# Protein composition of the human postmortem hippocampal CA1 region from control brains (1 to 532 of 5320)

The CA1 field of the hippocampus, a pyramidal-cell region especially vulnerable to neurodegeneration in Alzheimer's disease, was micropunched from postmortem brains without the disease. Tissue lysates were analysed by label-free mass spectrometry as controls for limbic-stage cases.

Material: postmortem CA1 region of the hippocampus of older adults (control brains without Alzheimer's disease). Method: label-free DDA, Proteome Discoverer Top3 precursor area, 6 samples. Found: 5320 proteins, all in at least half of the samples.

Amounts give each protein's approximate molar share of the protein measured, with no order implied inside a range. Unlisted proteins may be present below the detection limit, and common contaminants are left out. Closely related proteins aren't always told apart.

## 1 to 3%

ACTB
ATP5F1A
CKB
CNP
NEFL

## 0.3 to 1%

ACO2
ALDOA
ALDOC
ATP1A3
ATP1B1
ATP5F1B
ATP6V1B2
CALM3
CAMK2A
CKMT1A
CLTC
CNTN1
DPYSL2
DYNC1H1
ENO1
ENO2
GAPDH
GDI1
GFAP
GNAO1
GNB1
GOT1
GOT2
GPI
H4C1
HK1
HSP90AA1
HSPA8
INA
MOG
NEFM
NSF
PEBP1
PGAM1
SOD1
STXBP1
SYN1
TNR
TPPP
TUBA4A
UCHL1
VIM
YWHAG
YWHAZ

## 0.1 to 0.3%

ACOT7
ADD1
ALDH5A1
AP2A1
AP2M1
APOE
AQP4
ARF3
ARGLU1
ARHGDIA
ATP1A2
ATP5IF1
ATP6V1A
ATP6V1E1
BCAN
BSN
CLDN11
CLTA
CNTNAP1
CRYAB
CS
DBN1
DDAH1
DPP6
FSCN1
FTH1
FTL
GLUD1
GLUL
GPD2
GSN
HAPLN2
HCN2
HSPA1B
HSPA9
HSPD1
ICAM5
IGSF8
ITCH
MAP1A
MAP1B
MAP2
MAP6
MDH1
MDH2
MSN
MT-CO2
MYH9
MYO5A
NCAM1
NCAN
NCDN
NDUFS1
NDUFV1
NEFH
NME2
NPEPPS
NRGN
NRXN3
OPA1
OXCT1
PALM
PCMT1
PDHA1
PFKM
PFKP
PHB1
PHB2
PKM
PLP1
PPIA
PPP3CA
PRDX2
PRDX3
PRDX6
PYGB
SDHA
SFXN1
SH3GL2
SLC1A2
SLC1A3
SLC25A11
SLC25A4
SLC25A5
SLC25A6
SPTBN1
SPTBN2
STX1A
STX1B
SV2A
SYN2
SYP
THY1
TKT
TUBA3D
TUBAL3
TUBB
TUBB2A
TUBB3
TUBB4A
TUBB4B
UBA1
UQCRC1
USO1
VCAN
VCP
VPS8
YWHAE
YWHAQ

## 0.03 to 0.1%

AARS1
ABAT
ACTN1
ACTN2
ACTR2
ACTR3
ADD2
ADD3
AFG3L2
AGAP3
AGL
AK1
AK5
AKR7A2
ALDH2
ALDH4A1
ALDH7A1
ALDH9A1
AMPH
ANK2
ANXA2
ANXA4
ANXA5
ANXA7
AP2S1
APEH
APMAP
ARPC2
ARPC4
ATL1
ATP1A1
ATP2A2
ATP2B1
ATP2B4
ATP5F1C
ATP5ME
ATP5PO
ATP6AP1
ATP6V0D1
ATP6V1C1
ATP6V1D
ATP6V1G2
ATP6V1H
ATP8A1
AUH
BAIAP3
BLVRB
C3
CACNA2D1
CADM2
CADM3
CAMK2B
CAND1
CAP2
CAPN1
CAPZA2
CBR1
CCT2
CCT3
CCT4
CCT5
CCT6A
CCT7
CCT8
CDS2
CFL1
CHCHD3
CHGB
CLIP2
CLTB
CLU
CNDP2
CNRIP1
CNTNAP2
COL1A2
CORO1A
CORO1C
CORO2B
COX5A
COX5B
COX6B1
COX6C
CPNE6
CRACDL
CRMP1
CRYM
CTNNA2
CTNNB1
CTNND2
CTSD
CTTN
CUL3
CYB5B
CYB5R3
CYC1
CYFIP2
DARS1
DBT
DHX9
DIAPH2
DLAT
DLD
DLG3
DLG4
DLST
DMXL2
DNM3
DPYSL4
DPYSL5
EEF1G
EEF2
EIF3A
EIF4H
ELP3
EPB41L1
EPB41L3
EPHX1
ESYT2
ETFB
EZR
FARSB
FASN
FGA
FGB
FH
FKBP1A
FLNA
FLOT1
FLOT2
GATD3B
GDA
GDI2
GIT1
GLS
GNAI1
GNAQ
GNB2
GPM6A
GRIN1
GRIPAP1
GSTM3
GSTO1
H2AC4
H2BC17
HADHA
HADHB
HAGH
HAPLN1
HINT1
HNRNPA2B1
HNRNPM
HNRNPU
HP
HPRT1
HSD17B4
HSP90AB1
HSP90B1
HSPA12A
HSPA2
HSPA4
HSPA5
HSPB1
HSPE1
HSPG2
HSPH1
HUWE1
IDH2
IDH3A
IDH3G
IMMT
IQSEC1
KBTBD11
KIF1B
KPNB1
L1CAM
LANCL1
LANCL2
LAP3
LGALS1
LLGL1
LMNB2
LONP1
LRP1
LRPPRC
LRRC47
LSAMP
MAOB
MAP1LC3A
MAPK1
MATR3
METAP2
MGST3
MIF
MTCH2
MTCL3
MTHFD1
MYH14
MYO18A
NAPB
NARS1
NCAM2
NCKAP1
NDRG2
NDUFA10
NDUFA12
NDUFA13
NDUFA2
NDUFA9
NDUFB10
NDUFB4
NDUFB5
NDUFB8
NDUFS2
NDUFS3
NDUFS5
NEGR1
NF1
NHERF1
NIPSNAP1
NIPSNAP2
NPTX1
NRCAM
OGDH
OMG
OPCML
OTUB1
OXR1
PACSIN1
PARK7
PBXIP1
PC
PCCA
PCDH1
PCSK1N
PCYT2
PDHB
PDIA3
PDXK
PDXP
PFKL
PFN2
PGK1
PGM1
PGM2L1
PHF24
PHGDH
PHYHIP
PIN1
PIP5K1C
PITHD1
PLCB1
PLCG1
PLLP
PPFIA3
PPIB
PPP1CB
PPP1R7
PPP2CB
PPP2R1A
PPP3CB
PREP
PRKAR2B
PRKCA
PRPS1
PSAT1
PTGES2
PTGES3
PTK2B
PTPN23
PTPRZ1
PURA
PYGM
RAB10
RAB1A
RAB2A
RAB7A
RABGAP1
RAC1
RALA
RAN
RDX
RGS7BP
RHOB
RNH1
ROCK2
RPH3A
RPL10
RPL13
RPL13A
RPL18
RPL28
RPL4
RPL5
RPL7
RPL8
RPL9
RPS17
RPS3
RPS4X
RPS4Y1
RPS6
RPS6KA2
RPS9
RTN3
RUVBL2
RYR2
SAMM50
SARS1
SBF1
SCN2A
SCRN1
SEC14L2
SEC23IP
SELENBP1
SEPTIN2
SEPTIN3
SEPTIN5
SEPTIN9
SFPQ
SFXN3
SH3BGRL3
SH3GL3
SHANK3
SIRPA
SIRT2
SLC12A5
SLC17A7
SLC25A12
SLC25A22
SLC25A3
SLC3A2
SLC4A4
SLC8A2
SNAP25
SNAP91
SPG7
SPTAN1
SPTBN4
SRCIN1
SRI
SRSF1
SSBP1
STIM1
STIP1
STMN1
SYNE1
SYNGR3
SYNPR
TAGLN3
TBC1D24
TBCD
TCP1
TF
THAP4
TLN1
TLN2
TMOD2
TNC
TPP1
TRAP1
TSPAN7
TUFM
UBE2N
UQCRC2
UQCRH
USP5
VAMP2
VARS1
VCL
VPS35
WASF1
WDR1
WDR7
WDR77

Neurofilament chains, glycolytic enzymes, ATP synthase and synaptic proteins make up much of the top, with the myelin proteins CNP and MOG also prominent.